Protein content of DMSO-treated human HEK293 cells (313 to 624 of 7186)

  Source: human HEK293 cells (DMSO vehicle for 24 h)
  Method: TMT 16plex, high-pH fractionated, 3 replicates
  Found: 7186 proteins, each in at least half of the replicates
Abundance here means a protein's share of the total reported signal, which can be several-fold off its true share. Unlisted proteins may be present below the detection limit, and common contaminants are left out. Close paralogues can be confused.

Transport and Golgi organization protein 1 homolog (MIA3) [Q5JRA6]: 0.053%; Kinesin-like protein KIF11 (KIF11) [P52732]: 0.053%; Protein diaphanous homolog 1 (DIAPH1) [O60610]: 0.053%; C-Jun-amino-terminal kinase-interacting protein 4 (SPAG9) [O60271]: 0.053%; Unconventional myosin-Ib (MYO1B) [O43795]: 0.053%; Serrate RNA effector molecule homolog (SRRT) [Q9BXP5]: 0.053%; Peroxiredoxin-6 (PRDX6) [P30041]: 0.052%; Dolichyl-diphosphooligosaccharide--protein glycosyltransferase subunit 1 (RPN1) [P04843]: 0.052%; Annexin A6 (ANXA6) [P08133]: 0.052%; Msx2-interacting protein (SPEN) [Q96T58]: 0.052%; LIM domain and actin-binding protein 1 (LIMA1) [Q9UHB6]: 0.052%; ATP-dependent DNA helicase Q1 (RECQL) [P46063]: 0.052%; Eukaryotic translation initiation factor 4 gamma 2 (EIF4G2) [P78344]: 0.052%; Spliceosome RNA helicase DDX39B (DDX39B) [Q13838]: 0.052%; Nuclear pore complex protein Nup98-Nup96 (NUP98) [P52948]: 0.051%; Host cell factor 1 (HCFC1) [A6NEM2]: 0.051%; RNA cytosine C(5)-methyltransferase NSUN2 (NSUN2) [Q08J23]: 0.051%; BOS complex subunit NOMO2 (NOMO2/NOMO3) [Q5JPE7]: 0.051%; Large ribosomal subunit protein eL8 (RPL7A) [P62424]: 0.051%; Histone H2A type 1-J (H2AC14/H2AC12/H2AC18/…) [Q99878]: 0.051%; Hsc70-interacting protein (ST13/ST13P5/ST13P4) [P50502]: 0.051%.
Alpha-actinin-1 (ACTN1) [P12814]: 0.051%; Trifunctional enzyme subunit alpha, mitochondrial (HADHA) [P40939]: 0.051%; Large ribosomal subunit protein uL22 (RPL17) [P18621]: 0.051%; DNA-directed RNA polymerase II subunit RPB1 (POLR2A) [P24928]: 0.051%; Exosome RNA helicase MTR4 (MTREX) [P42285]: 0.051%; Lamina-associated polypeptide 2, isoform alpha (TMPO) [P42166]: 0.05%; Calcyclin-binding protein (CACYBP) [Q9HB71]: 0.05%; Thyroid hormone receptor-associated protein 3 (THRAP3) [Q9Y2W1]: 0.05%; Protein DEK (DEK) [P35659]: 0.05%; Sister chromatid cohesion protein PDS5 homolog A (PDS5A) [Q29RF7]: 0.05%; Small ribosomal subunit protein eS1 (RPS3A) [P61247]: 0.05%; NAD(P) transhydrogenase, mitochondrial (NNT) [Q13423]: 0.05%; SUMO-activating enzyme subunit 1 (SAE1) [Q9UBE0]: 0.05%; Importin subunit alpha-1 (KPNA2) [P52292]: 0.05%; Glutathione S-transferase P (GSTP1) [P09211]: 0.05%; DNA replication licensing factor MCM2 (MCM2) [P49736]: 0.05%; Histone-binding protein RBBP7 (RBBP7) [Q16576]: 0.05%; Bcl-2-associated transcription factor 1 (BCLAF1) [Q9NYF8]: 0.05%; Transcription elongation factor SPT6 (SUPT6H) [Q7KZ85]: 0.05%; Nck-associated protein 1 (NCKAP1) [Q9Y2A7]: 0.05%; Small ribosomal subunit protein uS19 (RPS15) [P62841]: 0.05%.
HEAT repeat-containing protein 1 (HEATR1) [Q9H583]: 0.05%; Large ribosomal subunit protein uL30 (RPL7) [P18124]: 0.05%; Protein PRRC2A (PRRC2A) [P48634]: 0.049%; Y-box-binding protein 1 (YBX1) [P67809]: 0.049%; ADP-ribosylation factor 1 (ARF1/ARF3) [P84077]: 0.049%; Rho-associated protein kinase 1 (ROCK1) [Q13464]: 0.049%; N-alpha-acetyltransferase 15, NatA auxiliary subunit (NAA15) [Q9BXJ9]: 0.049%; Heterogeneous nuclear ribonucleoprotein D0 (HNRNPD) [Q14103]: 0.049%; DNA replication licensing factor MCM4 (MCM4) [P33991]: 0.049%; D-3-phosphoglycerate dehydrogenase (PHGDH) [O43175]: 0.049%; Annexin A5 (ANXA5) [P08758]: 0.049%; Core histone macro-H2A.1 (MACROH2A1) [O75367]: 0.049%; RNA-splicing ligase RtcB homolog (RTCB) [Q9Y3I0]: 0.049%; CCR4-NOT transcription complex subunit 1 (CNOT1) [A5YKK6]: 0.049%; DNA mismatch repair protein Msh2 (MSH2) [P43246]: 0.049%; Zinc finger ZZ-type and EF-hand domain-containing protein 1 (ZZEF1) [O43149]: 0.049%; Small ribosomal subunit protein eS12 (RPS12) [P25398]: 0.048%; Transaldolase (TALDO1) [P37837]: 0.048%; Peroxisomal multifunctional enzyme type 2 (HSD17B4) [P51659]: 0.048%; Condensin complex subunit 1 (NCAPD2) [Q15021]: 0.048%; THO complex subunit 2 (THOC2) [Q8NI27]: 0.048%.
Interleukin enhancer-binding factor 2 (ILF2) [Q12905]: 0.048%; Serpin H1 (SERPINH1) [P50454]: 0.048%; Pre-mRNA-processing factor 40 homolog A (PRPF40A) [O75400]: 0.048%; Zinc finger protein 638 (ZNF638) [Q14966]: 0.048%; 26S proteasome non-ATPase regulatory subunit 3 (PSMD3) [O43242]: 0.048%; Glutamine--tRNA ligase (QARS1) [P47897]: 0.048%; Glycogen phosphorylase, liver form (PYGL) [P06737]: 0.048%; Aspartate--tRNA ligase, cytoplasmic (DARS1) [P14868]: 0.048%; Heterogeneous nuclear ribonucleoprotein A/B (HNRNPAB) [Q99729]: 0.048%; 26S proteasome non-ATPase regulatory subunit 11 (PSMD11) [O00231]: 0.048%; DNA replication licensing factor MCM6 (MCM6) [Q14566]: 0.048%; Gem-associated protein 5 (GEMIN5) [Q8TEQ6]: 0.048%; Glutamate dehydrogenase 1, mitochondrial (GLUD1/GLUD2) [P00367]: 0.048%; Delta-1-pyrroline-5-carboxylate synthase (ALDH18A1) [P54886]: 0.048%; Plastin-2 (LCP1) [P13796]: 0.047%; Ubiquitin carboxyl-terminal hydrolase 5 (USP5) [P45974]: 0.047%; Activating signal cointegrator 1 complex subunit 3 (ASCC3) [Q8N3C0]: 0.047%; Glucosidase 2 subunit beta (PRKCSH) [P14314]: 0.047%; E3 ubiquitin-protein ligase HECTD1 (HECTD1) [Q9ULT8]: 0.047%; Chromosome-associated kinesin KIF4A (KIF4A) [O95239]: 0.047%; E3 ubiquitin-protein ligase TRIP12 (TRIP12) [Q14669]: 0.047%.
Small ribosomal subunit protein eS6 (RPS6) [P62753]: 0.047%; RuvB-like 2 (RUVBL2) [Q9Y230]: 0.047%; Protein SON (SON) [P18583]: 0.047%; Hexokinase-1 (HK1) [P19367]: 0.047%; Nucleolar and coiled-body phosphoprotein 1 (NOLC1) [Q14978]: 0.047%; Mitochondrial inner membrane m-AAA protease component AFG3L2 (AFG3L2) [Q9Y4W6]: 0.046%; Pre-mRNA-processing factor 6 (PRPF6) [O94906]: 0.046%; Eukaryotic peptide chain release factor subunit 1 (ETF1) [P62495]: 0.046%; 26S proteasome regulatory subunit 4 (PSMC1) [P62191]: 0.046%; Protein phosphatase 1G (PPM1G) [O15355]: 0.046%; Probable ATP-dependent RNA helicase DDX5 (DDX5) [P17844]: 0.046%; Myosin regulatory light chain 12A (MYL12A/MYL12B/MYL9) [P19105]: 0.046%; 26S proteasome regulatory subunit 8 (PSMC5) [P62195]: 0.046%; DnaJ homolog subfamily A member 1 (DNAJA1) [P31689]: 0.046%; Ras GTPase-activating protein-binding protein 1 (G3BP1) [Q13283]: 0.046%; Vesicle-fusing ATPase (NSF) [P46459]: 0.046%; Bifunctional phosphoribosylaminoimidazole carboxylase/phosphoribosylaminoimidazole succinocarboxamide synthetase (PAICS) [P22234]: 0.046%; Acetyl-CoA acetyltransferase, mitochondrial (ACAT1) [P24752]: 0.046%; Zinc finger RNA-binding protein (ZFR) [Q96KR1]: 0.046%; Vacuolar protein sorting-associated protein 35 (VPS35) [Q96QK1]: 0.046%; Dihydropyrimidinase-related protein 2 (DPYSL2) [Q16555]: 0.046%.
Serine hydroxymethyltransferase, mitochondrial (SHMT2) [P34897]: 0.046%; Nipped-B-like protein (NIPBL) [Q6KC79]: 0.046%; Uveal autoantigen with coiled-coil domains and ankyrin repeats (UACA) [Q9BZF9]: 0.046%; Small ribosomal subunit protein eS19 (RPS19) [P39019]: 0.046%; Aminopeptidase B (RNPEP) [Q9H4A4]: 0.045%; Cysteine and histidine-rich domain-containing protein 1 (CHORDC1) [Q9UHD1]: 0.045%; 14-3-3 protein theta (YWHAQ) [P27348]: 0.045%; Phosphoribosylformylglycinamidine synthase (PFAS) [O15067]: 0.045%; Band 4.1-like protein 3 (EPB41L3) [A0A0A0MRA8]: 0.045%; Apoptotic chromatin condensation inducer in the nucleus (ACIN1) [S4R3H4]: 0.045%; Eukaryotic translation initiation factor 3 subunit E (EIF3E) [P60228]: 0.045%; Ras-related protein Rab-1B (RAB1B) [Q9H0U4]: 0.045%; Serine/arginine repetitive matrix protein 2 (SRRM2) [Q9UQ35]: 0.045%; Serine-threonine kinase receptor-associated protein (STRAP) [Q9Y3F4]: 0.045%; Integrin beta-1 (ITGB1) [P05556]: 0.045%; Nicotinamide phosphoribosyltransferase (NAMPT) [P43490]: 0.045%; Cullin-1 (CUL1) [Q13616]: 0.045%; DNA replication licensing factor MCM5 (MCM5) [P33992]: 0.045%; Heat shock 70 kDa protein 4L (HSPA4L) [O95757]: 0.045%; Microtubule-associated protein RP/EB family member 1 (MAPRE1) [Q15691]: 0.045%; Protein disulfide-isomerase A6 (PDIA6) [Q15084]: 0.045%.
Thioredoxin domain-containing protein 5 (TXNDC5) [Q8NBS9]: 0.045%; Pre-mRNA-processing factor 19 (PRPF19) [Q9UMS4]: 0.045%; DNA replication licensing factor MCM7 (MCM7) [P33993]: 0.045%; Poly(U)-binding-splicing factor PUF60 (PUF60) [E9PQ56]: 0.045%; AP-3 complex subunit delta-1 (AP3D1) [O14617]: 0.044%; Tubulin beta chain (TUBB) [P07437]: 0.044%; Prohibitin-2 (PHB2) [Q99623]: 0.044%; 26S proteasome regulatory subunit 7 (PSMC2) [P35998]: 0.044%; Cytoskeleton-associated protein 4 (CKAP4) [Q07065]: 0.044%; ATP-dependent RNA helicase DHX15 (DHX15) [O43143]: 0.044%; Eukaryotic peptide chain release factor GTP-binding subunit ERF3A (GSPT1) [P15170]: 0.044%; Heterogeneous nuclear ribonucleoprotein U-like protein 2 (HNRNPUL2) [Q1KMD3]: 0.044%; AP-3 complex subunit beta-1 (AP3B1) [O00203]: 0.044%; Leucine-rich repeat-containing protein 59 (LRRC59) [Q96AG4]: 0.044%; RNA-binding protein FUS (FUS) [P35637]: 0.044%; Aconitate hydratase, mitochondrial (ACO2) [Q99798]: 0.044%; Cullin-3 (CUL3) [Q13618]: 0.044%; Glutamine--fructose-6-phosphate aminotransferase [isomerizing] 1 (GFPT1) [Q06210]: 0.044%; ATP-dependent RNA helicase DHX30 (DHX30) [Q7L2E3]: 0.044%; Inosine-5'-monophosphate dehydrogenase 2 (IMPDH2) [P12268]: 0.043%; Radixin (RDX) [P35241]: 0.043%.
Protein flightless-1 homolog (FLII) [Q13045]: 0.043%; Heterogeneous nuclear ribonucleoprotein D-like (HNRNPDL) [O14979]: 0.043%; DNA polymerase alpha catalytic subunit (POLA1) [P09884]: 0.043%; Tropomyosin alpha-4 chain (TPM4) [P67936]: 0.043%; Asparagine--tRNA ligase, cytoplasmic (NARS1) [O43776]: 0.043%; Ran-specific GTPase-activating protein (RANBP1) [P43487]: 0.043%; Synapse-associated protein 1 (SYAP1) [Q96A49]: 0.043%; Chloride intracellular channel protein 1 (CLIC1) [O00299]: 0.043%; Protein transport protein Sec16A (SEC16A) [O15027]: 0.043%; Tight junction protein 2 (TJP2) [Q9UDY2]: 0.043%; Nuclear pore complex protein Nup133 (NUP133) [Q8WUM0]: 0.043%; Far upstream element-binding protein 1 (FUBP1) [Q96AE4]: 0.043%; Polyadenylate-binding protein 4 (PABPC4) [Q13310]: 0.043%; Phosphatidylethanolamine-binding protein 1 (PEBP1) [P30086]: 0.043%; Succinate dehydrogenase [ubiquinone] flavoprotein subunit, mitochondrial (SDHA) [P31040]: 0.043%; Protein phosphatase 1 regulatory subunit 12A (PPP1R12A) [O14974]: 0.043%; Tubulin alpha-1C chain (TUBA1C) [Q9BQE3]: 0.043%; Eukaryotic translation initiation factor 3 subunit G (EIF3G) [O75821]: 0.043%; Prolyl endopeptidase (PREP) [P48147]: 0.042%; Probable ATP-dependent RNA helicase DDX6 (DDX6) [P26196]: 0.042%; Eukaryotic translation initiation factor 2 subunit 2 (EIF2S2) [P20042]: 0.042%.
Lamin-B2 (LMNB2) [Q03252]: 0.042%; ATP-binding cassette sub-family E member 1 (ABCE1) [P61221]: 0.042%; 3-hydroxyacyl-CoA dehydrogenase type-2 (HSD17B10) [Q99714]: 0.042%; Aminoacyl tRNA synthase complex-interacting multifunctional protein 1 (AIMP1) [Q12904]: 0.042%; Insulin-like growth factor 2 mRNA-binding protein 3 (IGF2BP3) [O00425]: 0.042%; Lactoylglutathione lyase (GLO1) [Q04760]: 0.042%; Protein-L-isoaspartate(D-aspartate) O-methyltransferase (PCMT1) [P22061]: 0.042%; Actin-related protein 3 (ACTR3) [P61158]: 0.042%; Polyribonucleotide nucleotidyltransferase 1, mitochondrial (PNPT1) [Q8TCS8]: 0.042%; Tropomyosin alpha-3 chain (TPM3) [J3KN67]: 0.042%; Rho-associated protein kinase 2 (ROCK2) [O75116]: 0.042%; Apoptosis-inducing factor 1, mitochondrial (AIFM1) [O95831]: 0.042%; Calponin-3 (CNN3) [Q15417]: 0.041%; Alpha-aminoadipic semialdehyde dehydrogenase (ALDH7A1) [P49419]: 0.041%; ATP-dependent RNA helicase DDX42 (DDX42) [Q86XP3]: 0.041%; GTPase-activating protein and VPS9 domain-containing protein 1 (GAPVD1) [Q14C86]: 0.041%; Eukaryotic translation initiation factor 4B (EIF4B) [P23588]: 0.041%; Pinin (PNN) [Q9H307]: 0.041%; Ubiquitin-associated protein 2-like (UBAP2L) [Q14157]: 0.041%; Dynamin-1-like protein (DNM1L) [O00429]: 0.041%; Large ribosomal subunit protein eL21 (RPL21) [P46778]: 0.041%.
Glucose-6-phosphate 1-dehydrogenase (G6PD) [P11413]: 0.041%; B-cell receptor-associated protein 31 (BCAP31) [P51572]: 0.041%; Lysine--tRNA ligase (KARS1) [Q15046]: 0.041%; Rab GTPase-binding effector protein 1 (RABEP1) [Q15276]: 0.041%; Hepatoma-derived growth factor (HDGF) [P51858]: 0.041%; Death-inducer obliterator 1 (DIDO1) [Q9BTC0]: 0.041%; Transformation/transcription domain-associated protein (TRRAP) [Q9Y4A5]: 0.041%; Septin-7 (SEPTIN7) [Q16181]: 0.041%; Eukaryotic translation initiation factor 2 subunit 1 (EIF2S1) [P05198]: 0.041%; DNA ligase 3 (LIG3) [P49916]: 0.041%; Symplekin (SYMPK) [Q92797]: 0.041%; Zinc finger CCCH-type antiviral protein 1 (ZC3HAV1) [Q7Z2W4]: 0.041%; Glycine--tRNA ligase (GARS1) [P41250]: 0.04%; Copine-3 (CPNE3) [O75131]: 0.04%; 26S proteasome regulatory subunit 6B (PSMC4) [P43686]: 0.04%; Large ribosomal subunit protein uL6 (RPL9) [P32969]: 0.04%; Small subunit processome component 20 homolog (UTP20) [O75691]: 0.04%; Calumenin (CALU) [O43852]: 0.04%; RuvB-like 1 (RUVBL1) [Q9Y265]: 0.04%; Src substrate cortactin (CTTN) [Q14247]: 0.04%; La-related protein 1 (LARP1) [Q6PKG0]: 0.04%.
Lipopolysaccharide-responsive and beige-like anchor protein (LRBA) [P50851]: 0.04%; Rho GDP-dissociation inhibitor 1 (ARHGDIA) [P52565]: 0.04%; Anillin (ANLN) [Q9NQW6]: 0.04%; Chromobox protein homolog 3 (CBX3) [Q13185]: 0.04%; Ankyrin repeat and KH domain-containing protein 1 (ANKHD1) [Q8IWZ3]: 0.04%; PHD finger protein 3 (PHF3) [Q92576]: 0.04%; Drebrin (DBN1) [Q16643]: 0.04%; ATP-dependent RNA helicase DHX29 (DHX29) [Q7Z478]: 0.04%; E3 UFM1-protein ligase 1 (UFL1) [O94874]: 0.04%; Cytosolic non-specific dipeptidase (CNDP2) [Q96KP4]: 0.04%; Small ribosomal subunit protein eS17 (RPS17) [P08708]: 0.039%; RNA-binding protein 14 (RBM14) [Q96PK6]: 0.039%; 5'-3' exoribonuclease 2 (XRN2) [Q9H0D6]: 0.039%; Nucleolar protein 58 (NOP58) [Q9Y2X3]: 0.039%; Zinc finger CCCH domain-containing protein 15 (ZC3H15) [Q8WU90]: 0.039%; Transcription elongation regulator 1 (TCERG1) [O14776]: 0.039%; Histone H3.1 (H3C1/H3-4/H3-5) [P68431]: 0.039%; Small ribosomal subunit protein uS17 (RPS11) [P62280]: 0.039%; Carboxypeptidase D (CPD) [O75976]: 0.039%; Eukaryotic translation initiation factor 3 subunit I (EIF3I) [Q13347]: 0.039%; Thioredoxin (TXN) [P10599]: 0.039%.
DNA-directed RNA polymerase II subunit RPB2 (POLR2B) [P30876]: 0.039%; F-actin-capping protein subunit beta (CAPZB) [B1AK87]: 0.039%; Nardilysin (NRDC) [O43847]: 0.039%; Protein enabled homolog (ENAH) [Q8N8S7]: 0.039%; Cell division cycle 5-like protein (CDC5L) [Q99459]: 0.039%; Ribosomal protein S6 kinase alpha-3 (RPS6KA3) [P51812]: 0.039%; Histidine--tRNA ligase, cytoplasmic (HARS1) [P12081]: 0.039%; 26S proteasome non-ATPase regulatory subunit 12 (PSMD12) [O00232]: 0.038%; Sister chromatid cohesion protein PDS5 homolog B (PDS5B) [Q9NTI5]: 0.038%; Glycogen debranching enzyme (AGL) [P35573]: 0.038%; Serine/threonine-protein phosphatase 5 (PPP5C) [P53041]: 0.038%; Desmoglein-2 (DSG2) [Q14126]: 0.038%; Cyclin-dependent kinase 1 (CDK1) [P06493]: 0.038%; Enhancer of rudimentary homolog (ERH) [P84090]: 0.038%; Superkiller complex protein 3 (SKIC3) [Q6PGP7]: 0.038%; Large ribosomal subunit protein eL15 (RPL15) [P61313]: 0.038%; Protein polybromo-1 (PBRM1) [Q86U86]: 0.038%; Eukaryotic translation initiation factor 2 subunit 3 (EIF2S3/EIF2S3B) [P41091]: 0.038%; Serine/threonine-protein kinase mTOR (MTOR) [P42345]: 0.038%; Aldo-keto reductase family 1 member B1 (AKR1B1) [P15121]: 0.038%; Sacsin (SACS) [Q9NZJ4]: 0.038%.
Carbonyl reductase [NADPH] 1 (CBR1) [P16152]: 0.038%; Large ribosomal subunit protein eL24 (RPL24) [P83731]: 0.037%; Golgin subfamily A member 4 (GOLGA4) [Q13439]: 0.037%; Far upstream element-binding protein 3 (FUBP3) [Q96I24]: 0.037%; Extended synaptotagmin-1 (ESYT1) [Q9BSJ8]: 0.037%; Coatomer subunit delta (ARCN1) [P48444]: 0.037%; Ubiquitin carboxyl-terminal hydrolase 24 (USP24) [Q9UPU5]: 0.037%; Transferrin receptor protein 1 (TFRC) [P02786]: 0.037%; Eukaryotic initiation factor 4A-III (EIF4A3) [P38919]: 0.037%; Asparagine synthetase [glutamine-hydrolyzing] (ASNS) [P08243]: 0.037%; FACT complex subunit SSRP1 (SSRP1) [Q08945]: 0.037%; Ubiquitin-like modifier-activating enzyme 6 (UBA6) [A0AVT1]: 0.037%; Inositol 1,4,5-trisphosphate-gated calcium channel ITPR3 (ITPR3) [Q14573]: 0.037%; Dedicator of cytokinesis protein 7 (DOCK7) [Q96N67]: 0.037%; RRP12-like protein (RRP12) [Q5JTH9]: 0.037%; Ribosomal L1 domain-containing protein 1 (RSL1D1) [O76021]: 0.037%; Elongation factor 1-beta (EEF1B2) [P24534]: 0.037%; Myosin-14 (MYH14) [Q7Z406]: 0.037%; NADH-ubiquinone oxidoreductase 75 kDa subunit, mitochondrial (NDUFS1) [P28331]: 0.037%; MTHFD1L protein (MTHFD1L) [B7ZM99]: 0.037%; Glutathione S-transferase omega-1 (GSTO1) [P78417]: 0.037%.
Centromere protein F (CENPF) [P49454]: 0.037%; Protein arginine N-methyltransferase 5 (PRMT5) [O14744]: 0.036%; Phosphopentomutase (PGM2) [Q96G03]: 0.036%; SURP and G-patch domain-containing protein 2 (SUGP2) [Q8IX01]: 0.036%; Melanoma-associated antigen D2 (MAGED2) [Q9UNF1]: 0.036%; ATP-dependent RNA helicase DDX18 (DDX18) [Q9NVP1]: 0.036%; Splicing factor 3A subunit 3 (SF3A3) [Q12874]: 0.036%; Importin-7 (IPO7) [O95373]: 0.036%; PDZ and LIM domain protein 1 (PDLIM1) [O00151]: 0.036%; Lysine-specific demethylase 3B (KDM3B) [Q7LBC6]: 0.036%; Dynamin-2 (DNM2) [P50570]: 0.036%; Reticulocalbin-1 (RCN1) [Q15293]: 0.036%; Large ribosomal subunit protein uL23 (RPL23A) [P62750]: 0.036%; Glyoxalase domain-containing protein 4 (GLOD4) [F6TLX2]: 0.036%; Small ribosomal subunit protein eS8 (RPS8) [P62241]: 0.036%; Ornithine aminotransferase, mitochondrial (OAT) [P04181]: 0.036%; Proteasome subunit alpha type-7 (PSMA7) [O14818]: 0.036%; CAP-Gly domain-containing linker protein 1 (CLIP1) [P30622]: 0.036%; Bleomycin hydrolase (BLMH) [Q13867]: 0.036%; Mitochondrial import receptor subunit TOM70 (TOMM70) [O94826]: 0.036%; Cytosol aminopeptidase (LAP3) [P28838]: 0.036%.
Enhancer of mRNA-decapping protein 4 (EDC4) [Q6P2E9]: 0.036%; AP-2 complex subunit alpha-1 (AP2A1) [O95782]: 0.036%; Ribosome maturation protein SBDS (SBDS) [Q9Y3A5]: 0.036%; UV excision repair protein RAD23 homolog B (RAD23B) [P54727]: 0.036%; (E3-independent) E2 ubiquitin-conjugating enzyme (UBE2O) [Q9C0C9]: 0.036%; TATA-binding protein-associated factor 172 (BTAF1) [O14981]: 0.036%; Cell cycle and apoptosis regulator protein 2 (CCAR2) [Q8N163]: 0.035%; WD repeat-containing protein 44 (WDR44) [Q5JSH3]: 0.035%; 14-3-3 protein eta (YWHAH) [Q04917]: 0.035%; Coatomer subunit gamma-1 (COPG1) [Q9Y678]: 0.035%; Dolichyl-diphosphooligosaccharide--protein glycosyltransferase subunit 2 (RPN2) [P04844]: 0.035%; Elongation factor 1-delta (EEF1D) [E9PRY8]: 0.035%; SEC23-interacting protein (SEC23IP) [Q9Y6Y8]: 0.035%; Phenylalanine--tRNA ligase beta subunit (FARSB) [Q9NSD9]: 0.035%; Echinoderm microtubule-associated protein-like 4 (EML4) [Q9HC35]: 0.035%; Thimet oligopeptidase (THOP1) [P52888]: 0.035%; Double-stranded RNA-binding protein Staufen homolog 1 (STAU1) [O95793]: 0.035%; Large ribosomal subunit protein uL5 (RPL11) [P62913]: 0.035%.